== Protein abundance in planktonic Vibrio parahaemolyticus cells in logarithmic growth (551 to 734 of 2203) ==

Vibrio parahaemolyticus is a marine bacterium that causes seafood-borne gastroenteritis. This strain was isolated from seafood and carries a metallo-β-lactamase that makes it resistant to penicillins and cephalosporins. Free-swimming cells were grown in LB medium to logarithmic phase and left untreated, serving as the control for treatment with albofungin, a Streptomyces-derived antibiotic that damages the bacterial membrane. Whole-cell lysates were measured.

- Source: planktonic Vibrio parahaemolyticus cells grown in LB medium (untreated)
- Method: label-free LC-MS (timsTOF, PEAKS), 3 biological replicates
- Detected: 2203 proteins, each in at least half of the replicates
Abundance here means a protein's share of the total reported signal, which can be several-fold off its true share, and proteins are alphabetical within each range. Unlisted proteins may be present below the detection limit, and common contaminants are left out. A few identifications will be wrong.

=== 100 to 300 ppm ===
alr (alanine racemase) [NZ_MQUE01000022.1_prot_WP_029806452.1_26]; ansA (asparaginase) [NZ_MQUE01000017.1_prot_WP_005479567.1_14]; ansB (L-asparaginase 2) [NZ_MQUE01000020.1_prot_WP_005483970.1_22]; bamB (outer membrane protein assembly factor BamB) [NZ_MQUE01000023.1_prot_WP_005460257.1_30]; bamC (outer membrane protein assembly factor BamC) [NZ_MQUE01000002.1_prot_WP_025818647.1_20]; cgtA (Obg family GTPase CgtA) [NZ_MQUE01000014.1_prot_WP_005489537.1_50]; cmk ((d)CMP kinase) [NZ_MQUE01000017.1_prot_WP_011106010.1_13]; cobA (uroporphyrinogen-III C-methyltransferase) [NZ_MQUE01000014.1_prot_WP_021447805.1_47]; csrA (carbon storage regulator CsrA) [NZ_MQUE01000002.1_prot_WP_004415691.1_17]; cysQ (3'(2') 5'-bisphosphate nucleotidase CysQ) [NZ_MQUE01000007.1_prot_WP_005458987.1_44]; cytR (DNA-binding transcriptional regulator CytR) [NZ_MQUE01000014.1_prot_WP_005481416.1_43]; der (ribosome biogenesis GTPase Der) [NZ_MQUE01000023.1_prot_WP_005496319.1_30]; dnaA (chromosomal replication initiator protein DnaA) [NZ_MQUE01000032.1_prot_WP_029804517.1_38]; dsbC (bifunctional protein-disulfide isomerase/oxidoreductase DsbC) [NZ_MQUE01000014.1_prot_WP_005497149.1_64]; dxs (1-deoxy-D-xylulose-5-phosphate synthase) [NZ_MQUE01000023.1_prot_WP_015296331.1_29]; fabA (bifunctional 3-hydroxydecanoyl-ACP dehydratase/trans-2-decenoyl-ACP isomerase) [NZ_MQUE01000001.1_prot_WP_005390081.1_15]; fmt (methionyl-tRNA formyltransferase) [NZ_MQUE01000032.1_prot_WP_029804725.1_37]; folD (bifunctional methylenetetrahydrofolate dehydrogenase/methenyltetrahydrofolate cyclohydrolase FolD) [NZ_MQUE01000003.1_prot_WP_005460545.1_36]; folE (GTP cyclohydrolase I FolE) [NZ_MQUE01000022.1_prot_WP_005477356.1_28]; fruB (fused PTS fructose transporter subunit IIA/HPr protein) [NZ_MQUE01000015.1_prot_WP_029806437.1_72]; ftsY (signal recognition particle-docking protein FtsY) [NZ_MQUE01000035.1_prot_WP_005491145.1_39]; glgB (1 4-alpha-glucan branching protein GlgB) [NZ_MQUE01000016.1_prot_WP_031822846.1_10]; glgC (glucose-1-phosphate adenylyltransferase) [NZ_MQUE01000003.1_prot_WP_005457246.1_35]; gpsA (NAD(P)H-dependent glycerol-3-phosphate dehydrogenase) [NZ_MQUE01000018.1_prot_WP_029806258.1_14]; gspG (type II secretion system major pseudopilin GspG) [NZ_MQUE01000007.1_prot_WP_005465191.1_44]; hemC (hydroxymethylbilane synthase) [NZ_MQUE01000035.1_prot_WP_005496374.1_39].
hrpA (ATP-dependent RNA helicase HrpA) [NZ_MQUE01000001.1_prot_WP_025499062.1_65]; htpX (protease HtpX) [NZ_MQUE01000003.1_prot_WP_005459987.1_34]; iscR (Fe-S cluster assembly transcriptional regulator IscR) [NZ_MQUE01000023.1_prot_WP_005381720.1_30]; ispB (octaprenyl diphosphate synthase) [NZ_MQUE01000014.1_prot_WP_005479642.1_50]; kdsD (arabinose-5-phosphate isomerase KdsD) [NZ_MQUE01000006.1_prot_WP_005484881.1_42]; leuA (2-isopropylmalate synthase) [NZ_MQUE01000014.1_prot_WP_005459507.1_51]; leuC (3-isopropylmalate dehydratase large subunit) [NZ_MQUE01000014.1_prot_WP_005459505.1_51]; lptD (LPS assembly protein LptD) [NZ_MQUE01000014.1_prot_WP_005459627.1_51]; lpxA (acyl-ACP--UDP-N-acetylglucosamine O-acyltransferase) [NZ_MQUE01000002.1_prot_WP_005456706.1_20]; lrp (leucine-responsive transcriptional regulator Lrp) [NZ_MQUE01000003.1_prot_WP_047022953.1_34]; lysA (diaminopimelate decarboxylase) [NZ_MQUE01000035.1_prot_WP_005459130.1_39]; malF (maltose ABC transporter permease MalF) [NZ_MQUE01000034.1_prot_WP_005499668.1_38]; metJ (met regulon transcriptional regulator MetJ) [NZ_MQUE01000004.1_prot_WP_025558160.1_40]; minD (septum site-determining protein MinD) [NZ_MQUE01000003.1_prot_WP_005458081.1_36]; mnmE (tRNA uridine-5-carboxymethylaminomethyl(34) synthesis GTPase MnmE) [NZ_MQUE01000032.1_prot_WP_005458483.1_38]; moeA (molybdopterin molybdotransferase MoeA) [NZ_MQUE01000022.1_prot_WP_020838039.1_28]; mukE (chromosome partition protein MukE) [NZ_MQUE01000003.1_prot_WP_005483111.1_35]; murA (UDP-N-acetylglucosamine 1-carboxyvinyltransferase) [NZ_MQUE01000006.1_prot_WP_005455110.1_42]; nadA (quinolinate synthase NadA) [NZ_MQUE01000003.1_prot_WP_029806975.1_35]; nadB (L-aspartate oxidase) [NZ_MQUE01000002.1_prot_WP_025612414.1_17]; nagK (N-acetylglucosamine kinase) [NZ_MQUE01000001.1_prot_WP_005495063.1_10]; nspC (carboxynorspermidine decarboxylase) [NZ_MQUE01000017.1_prot_WP_029806139.1_12]; NZ_MQUE01000001.1_prot_WP_005457116.1_18 (YajQ family cyclic di-GMP-binding protein); NZ_MQUE01000001.1_prot_WP_005488209.1_16 (ABC transporter ATP-binding protein); NZ_MQUE01000001.1_prot_WP_024703673.1_11 (molecular chaperone); NZ_MQUE01000001.1_prot_WP_025550837.1_30 (hypothetical protein).
NZ_MQUE01000001.1_prot_WP_029804052.1_10 (bifunctional molybdopterin-guanine dinucleotide biosynthesis adaptor protein MobB/molybdopterin molybdotransferase MoeA); NZ_MQUE01000001.1_prot_WP_029804206.1_50 (hsp70 family protein); NZ_MQUE01000001.1_prot_WP_029805045.1_16 (DUF3466 family protein); NZ_MQUE01000002.1_prot_WP_005494217.1_19 (FAD:protein FMN transferase); NZ_MQUE01000002.1_prot_WP_023585651.1_17 (oxidative stress defense protein); NZ_MQUE01000002.1_prot_WP_029803848.1_20 (DUF3461 family protein); NZ_MQUE01000003.1_prot_WP_005454552.1_37 (SPFH/Band 7/PHB domain protein); NZ_MQUE01000003.1_prot_WP_005454586.1_37 (ROK family protein); NZ_MQUE01000003.1_prot_WP_005457212.1_35 (ATP-dependent zinc protease); NZ_MQUE01000003.1_prot_WP_005457241.1_35 (alpha-L-glutamate ligase-like protein); NZ_MQUE01000003.1_prot_WP_005459911.1_34 (hypothetical protein); NZ_MQUE01000003.1_prot_WP_005459989.1_34 (inosine/guanosine kinase); NZ_MQUE01000003.1_prot_WP_005461132.1_35 (NAD(P)/FAD-dependent oxidoreductase); NZ_MQUE01000003.1_prot_WP_005462432.1_34 (TIGR02647 family protein); NZ_MQUE01000003.1_prot_WP_005480742.1_32 (succinylglutamate desuccinylase); NZ_MQUE01000003.1_prot_WP_005481901.1_35 (flagellar sheath protein A); NZ_MQUE01000003.1_prot_WP_005483532.1_33 (OmpA family protein); NZ_MQUE01000003.1_prot_WP_005485575.1_33 (hypothetical protein); NZ_MQUE01000003.1_prot_WP_005495851.1_35 (inactive transglutaminase family protein); NZ_MQUE01000003.1_prot_WP_017448746.1_37 (Nif3-like dinuclear metal center hexameric protein); NZ_MQUE01000003.1_prot_WP_021449582.1_36 (DUF1244 domain-containing protein); NZ_MQUE01000003.1_prot_WP_021449627.1_36 (HIT domain-containing protein); NZ_MQUE01000003.1_prot_WP_025576179.1_33 (urocanate hydratase); NZ_MQUE01000003.1_prot_WP_029804929.1_32 (M20/M25/M40 family metallo-hydrolase); NZ_MQUE01000004.1_prot_WP_005395734.1_40 (PadR family transcriptional regulator); NZ_MQUE01000004.1_prot_WP_005455819.1_40 (TIGR04219 family outer membrane beta-barrel protein).
NZ_MQUE01000006.1_prot_WP_015297341.1_42 (alanine--glyoxylate aminotransferase family protein); NZ_MQUE01000007.1_prot_WP_005455179.1_43 (ABC transporter ATP-binding protein); NZ_MQUE01000007.1_prot_WP_005459779.1_43 (GNAT family N-acetyltransferase); NZ_MQUE01000007.1_prot_WP_020904340.1_44 (N-acetyltransferase); NZ_MQUE01000007.1_prot_WP_029805343.1_44 (methyl-accepting chemotaxis protein); NZ_MQUE01000008.1_prot_WP_005457737.1_45 (cytochrome c-type biogenesis protein CcmH); NZ_MQUE01000014.1_prot_WP_017449477.1_65 (flavohemoglobin expression-modulating QEGLA motif protein); NZ_MQUE01000014.1_prot_WP_020840070.1_56 (inorganic triphosphatase); NZ_MQUE01000014.1_prot_WP_029804465.1_48 (translocation/assembly module TamB); NZ_MQUE01000014.1_prot_WP_029805545.1_53 (mannitol-1-phosphate 5-dehydrogenase); NZ_MQUE01000014.1_prot_WP_029805547.1_53 (PTS mannitol transporter subunit IICBA); NZ_MQUE01000015.1_prot_WP_005477055.1_75 (YceI family protein); NZ_MQUE01000015.1_prot_WP_025535331.1_83 (FAD-dependent oxidoreductase); NZ_MQUE01000015.1_prot_WP_029862553.1_83 (FdhF/YdeP family oxidoreductase); NZ_MQUE01000016.1_prot_WP_005467523.1_11 (1-pyrroline-5-carboxylate dehydrogenase); NZ_MQUE01000016.1_prot_WP_005500162.1_11 (EAL domain-containing protein); NZ_MQUE01000016.1_prot_WP_005500197.1_11 (AAA family ATPase); NZ_MQUE01000017.1_prot_WP_005460107.1_14 (LysR family transcriptional regulator); NZ_MQUE01000017.1_prot_WP_005461743.1_14 (YejL family protein); NZ_MQUE01000017.1_prot_WP_005479566.1_14 (RidA family protein); NZ_MQUE01000017.1_prot_WP_005483182.1_12 (transcriptional regulator); NZ_MQUE01000017.1_prot_WP_005494578.1_13 (ROK family protein); NZ_MQUE01000018.1_prot_WP_005468384.1_15 (phosphoglycolate phosphatase); NZ_MQUE01000018.1_prot_WP_025442319.1_15 (ExeM/NucH family extracellular endonuclease); NZ_MQUE01000019.1_prot_WP_005463371.1_16 (cold-shock protein); NZ_MQUE01000020.1_prot_WP_005454351.1_25 (methylglyoxal synthase).
NZ_MQUE01000020.1_prot_WP_005459284.1_21 (RimK/LysX family protein); NZ_MQUE01000020.1_prot_WP_005459338.1_20 (porin); NZ_MQUE01000020.1_prot_WP_005464135.1_22 (adenylosuccinate synthase); NZ_MQUE01000020.1_prot_WP_005488152.1_23 (YfcZ/YiiS family protein); NZ_MQUE01000020.1_prot_WP_005498187.1_23 (1-acyl-sn-glycerol-3-phosphate acyltransferase); NZ_MQUE01000020.1_prot_WP_021449383.1_23 (DUF2058 domain-containing protein); NZ_MQUE01000020.1_prot_WP_021487104.1_24 (GTP-binding protein); NZ_MQUE01000020.1_prot_WP_029804519.1_24 (hypothetical protein); NZ_MQUE01000020.1_prot_WP_029804731.1_22 (elongation factor G); NZ_MQUE01000020.1_prot_WP_029804985.1_21 (porin family protein); NZ_MQUE01000020.1_prot_WP_029806261.1_24 (class I SAM-dependent methyltransferase); NZ_MQUE01000020.1_prot_WP_217996151.1_20 (2-hydroxyacid dehydrogenase); NZ_MQUE01000023.1_prot_WP_005454505.1_29 (zinc ribbon-containing protein); NZ_MQUE01000023.1_prot_WP_005456005.1_29 (RnfH family protein); NZ_MQUE01000027.1_prot_WP_005497574.1_31 (Rsd/AlgQ family anti-sigma factor); NZ_MQUE01000032.1_prot_WP_005458443.1_38 (ParB/RepB/Spo0J family partition protein); NZ_MQUE01000032.1_prot_WP_005461387.1_37 (YihD family protein); NZ_MQUE01000032.1_prot_WP_005497426.1_37 (sporulation protein); NZ_MQUE01000032.1_prot_WP_015297509.1_37 (threonylcarbamoyl-AMP synthase); NZ_MQUE01000034.1_prot_WP_005499739.1_39 (MoxR family ATPase); NZ_MQUE01000034.1_prot_WP_029805279.1_38 (catalase); NZ_MQUE01000035.1_prot_WP_021822871.1_39 (TonB-dependent receptor); NZ_MQUE01000035.1_prot_WP_024700463.1_39 (hypothetical protein); NZ_MQUE01000042.1_prot_WP_029804387.1_40 (NapC/NirT family cytochrome c); ompR (two-component system response regulator OmpR) [NZ_MQUE01000007.1_prot_WP_005459027.1_44]; panP (putative pyridoxal-dependent aspartate 1-decarboxylase) [NZ_MQUE01000003.1_prot_WP_005495590.1_33].
parE (DNA topoisomerase IV subunit B) [NZ_MQUE01000014.1_prot_WP_005457157.1_57]; pdxA (4-hydroxythreonine-4-phosphate dehydrogenase PdxA) [NZ_MQUE01000014.1_prot_WP_029805068.1_51]; pdxY (pyridoxal kinase PdxY) [NZ_MQUE01000016.1_prot_WP_005499985.1_10]; pepT (peptidase T) [NZ_MQUE01000019.1_prot_WP_017447376.1_17]; pfkB (1-phosphofructokinase) [NZ_MQUE01000015.1_prot_WP_029845770.1_72]; pheA (prephenate dehydratase) [NZ_MQUE01000014.1_prot_WP_005468591.1_68]; pmbA (metalloprotease PmbA) [NZ_MQUE01000006.1_prot_WP_005459755.1_42]; pntB (Re/Si-specific NAD(P)(+) transhydrogenase subunit beta) [NZ_MQUE01000015.1_prot_WP_005461042.1_80]; potA (spermidine/putrescine ABC transporter ATP-binding protein PotA) [NZ_MQUE01000001.1_prot_WP_005495030.1_13]; ppa (inorganic diphosphatase) [NZ_MQUE01000014.1_prot_WP_005454643.1_48]; prc (carboxy terminal-processing peptidase) [NZ_MQUE01000001.1_prot_WP_005494952.1_17]; prmA (50S ribosomal protein L11 methyltransferase) [NZ_MQUE01000018.1_prot_WP_025555042.1_14]; proC (pyrroline-5-carboxylate reductase) [NZ_MQUE01000044.1_prot_WP_005482485.1_41]; purF (amidophosphoribosyltransferase) [NZ_MQUE01000008.1_prot_WP_005484378.1_45]; purR (HTH-type transcriptional repressor PurR) [NZ_MQUE01000003.1_prot_WP_005457245.1_35]; purT (formate-dependent phosphoribosylglycinamide formyltransferase) [NZ_MQUE01000003.1_prot_WP_029804700.1_32]; pyk (pyruvate kinase) [NZ_MQUE01000017.1_prot_WP_005453949.1_13]; pyrB (aspartate carbamoyltransferase) [NZ_MQUE01000006.1_prot_WP_029806147.1_42]; pyrF (orotidine-5'-phosphate decarboxylase) [NZ_MQUE01000017.1_prot_WP_025502055.1_13]; pyrI (aspartate carbamoyltransferase regulatory subunit) [NZ_MQUE01000006.1_prot_WP_005455107.1_42]; queA (tRNA preQ1(34) S-adenosylmethionine ribosyltransferase-isomerase QueA) [NZ_MQUE01000023.1_prot_WP_005460177.1_30]; rapA (RNA polymerase-associated protein RapA) [NZ_MQUE01000006.1_prot_WP_005484912.1_42]; rbfA (30S ribosome-binding factor RbfA) [NZ_MQUE01000002.1_prot_WP_005456060.1_18]; relA (GTP diphosphokinase) [NZ_MQUE01000002.1_prot_WP_077345659.1_17]; rhlB (ATP-dependent RNA helicase RhlB) [NZ_MQUE01000028.1_prot_WP_005458582.1_31]; rlmB (23S rRNA (guanosine(2251)-2'-O)-methyltransferase RlmB) [NZ_MQUE01000018.1_prot_WP_005455666.1_15].
rlmD (23S rRNA (uracil(1939)-C(5))-methyltransferase RlmD) [NZ_MQUE01000002.1_prot_WP_025638521.1_17]; rlmKL (bifunctional 23S rRNA (guanine(2069)-N(7))-methyltransferase RlmK/23S rRNA (guanine(2445)-N(2))-methyltransferase RlmL) [NZ_MQUE01000001.1_prot_WP_005494968.1_16]; rluD (23S rRNA pseudouridine(1911/1915/1917) synthase RluD) [NZ_MQUE01000014.1_prot_WP_005460300.1_68]; rng (ribonuclease G) [NZ_MQUE01000006.1_prot_WP_005461826.1_42]; rpmI (50S ribosomal protein L35) [NZ_MQUE01000003.1_prot_WP_005462620.1_33]; rraA (ribonuclease E activity regulator RraA) [NZ_MQUE01000014.1_prot_WP_005457192.1_42]; rraB (ribonuclease E inhibitor RraB) [NZ_MQUE01000006.1_prot_WP_029806146.1_42]; rsmA (16S rRNA (adenine(1518)-N(6)/adenine(1519)-N(6))-dimethyltransferase RsmA) [NZ_MQUE01000014.1_prot_WP_029805067.1_51]; rsmE (16S rRNA (uracil(1498)-N(3))-methyltransferase) [NZ_MQUE01000044.1_prot_WP_017449132.1_41]; rsxC (electron transport complex subunit RsxC) [NZ_MQUE01000017.1_prot_WP_061064927.1_13]; ruvX (Holliday junction resolvase RuvX) [NZ_MQUE01000044.1_prot_WP_005461715.1_41]; sohB (protease SohB) [NZ_MQUE01000017.1_prot_WP_005494599.1_13]; spoT (bifunctional GTP diphosphokinase/guanosine-3' 5'-bis pyrophosphate 3'-pyrophosphohydrolase) [NZ_MQUE01000007.1_prot_WP_005459012.1_44]; srmB (ATP-dependent RNA helicase SrmB) [NZ_MQUE01000014.1_prot_WP_005479730.1_63]; sspB (ClpXP protease specificity-enhancing factor) [NZ_MQUE01000014.1_prot_WP_005458208.1_58]; sthA (Si-specific NAD(P)(+) transhydrogenase) [NZ_MQUE01000035.1_prot_WP_029806406.1_39]; thrA (bifunctional aspartate kinase/homoserine dehydrogenase I) [NZ_MQUE01000014.1_prot_WP_029806017.1_62]; thrC (threonine synthase) [NZ_MQUE01000014.1_prot_WP_029806016.1_63]; tldD (metalloprotease TldD) [NZ_MQUE01000006.1_prot_WP_020835343.1_42]; trmB (tRNA (guanosine(46)-N7)-methyltransferase TrmB) [NZ_MQUE01000044.1_prot_WP_025510552.1_41]; trxC (thioredoxin TrxC) [NZ_MQUE01000015.1_prot_WP_005486290.1_84]; tsaE (tRNA (adenosine(37)-N6)-threonylcarbamoyltransferase complex ATPase subunit type 1 TsaE) [NZ_MQUE01000018.1_prot_WP_005457080.1_15]; uvrA (excinuclease ABC subunit UvrA) [NZ_MQUE01000006.1_prot_WP_029805580.1_42]; vmeA (multidrug efflux RND transporter periplasmic adaptor subunit VmeA) [NZ_MQUE01000003.1_prot_WP_029805455.1_34]; yaaA (peroxide stress protein YaaA) [NZ_MQUE01000014.1_prot_WP_025505368.1_63]; ybgF (tol-pal system protein YbgF) [NZ_MQUE01000003.1_prot_WP_005495819.1_35].
yejK (nucleoid-associated protein YejK) [NZ_MQUE01000017.1_prot_WP_005461746.1_14]; zipA (cell division protein ZipA) [NZ_MQUE01000003.1_prot_WP_021823445.1_37].